Small ribosomal subunit protein uS19 (rpsS) in Helicobacter pylori [Q9ZJR7]

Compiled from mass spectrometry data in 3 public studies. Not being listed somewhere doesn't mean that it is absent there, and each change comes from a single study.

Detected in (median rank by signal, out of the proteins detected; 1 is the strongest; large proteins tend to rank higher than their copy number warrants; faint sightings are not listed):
• cultured cells  #140 of 1100 (3 studies, 64 to 150)

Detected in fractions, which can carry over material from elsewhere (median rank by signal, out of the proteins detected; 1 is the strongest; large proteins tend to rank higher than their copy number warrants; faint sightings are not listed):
• cultured cells, shaving supernatant  #210 of 800 (1 study)

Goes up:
• shaving supernatant of live Helicobacter pylori strain J99 cells | trypsin shaving vs no trypsin, 10 min, PFA-fixed cells | 1.7× (n=4)

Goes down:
• shaving supernatant of live Helicobacter pylori strain J99 cells | trypsin shaving vs no trypsin, 20 min, unfixed cells | 1.7× (n=4)
• shaving supernatant of live Helicobacter pylori strain J99 cells | trypsin shaving vs no trypsin, 30 min, unfixed cells | 2.1× (n=4)